**Cupriavidus necator H16_A2094 DUF2817 domain-containing protein**

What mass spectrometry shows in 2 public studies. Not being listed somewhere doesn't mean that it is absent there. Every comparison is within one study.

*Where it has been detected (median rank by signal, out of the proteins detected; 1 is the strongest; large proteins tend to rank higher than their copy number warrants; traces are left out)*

- cultured cells  rank 1100 of 4100 (1 study)

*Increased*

- 5% CO2 vs 0.05% CO2 — Cupriavidus necator H16 strain 2071 autotrophic cultures — 3.9-fold (n=3)

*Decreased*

- dilution rate 0.25 per h vs 0.05 per h, both fructose-limited — Cupriavidus necator H16 cells from substrate-limited chemostats — 2.2-fold (n=4)